## Angiotensin-converting enzyme-related protein (Acer) in Drosophila melanogaster

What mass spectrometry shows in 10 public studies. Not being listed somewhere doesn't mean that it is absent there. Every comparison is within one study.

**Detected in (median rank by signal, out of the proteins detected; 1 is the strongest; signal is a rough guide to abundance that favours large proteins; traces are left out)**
• larva [rank 960 of 5100 (2 studies, 640 to 1300)]
• head [rank 930 of 4600 (4 studies, 640 to 1300)]
• whole body [rank 1400 of 4900 (2 studies, 1400 to 1500)]
• prepupa [rank 1800 of 6900 (1 study)]
• testis [rank 1700 of 5700 (1 study)]

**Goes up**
• P. entomophila infection (16 h) vs uninfected, in dissected guts of adult female Drosophila melanogaster: 1.5x (n=5)
• salm knockdown vs wild type, in indirect flight muscles of adult Drosophila melanogaster: 2.9x (n=2)

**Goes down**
• POLγ exonuclease-deficient mtDNA mutator vs tamas wild-type control, in fat body of third instar Drosophila melanogaster larvae: 2.1x (n=4)

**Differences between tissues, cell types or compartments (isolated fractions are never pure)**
• jump muscle vs flight muscle, in Drosophila melanogaster: 1.6x higher (n=2)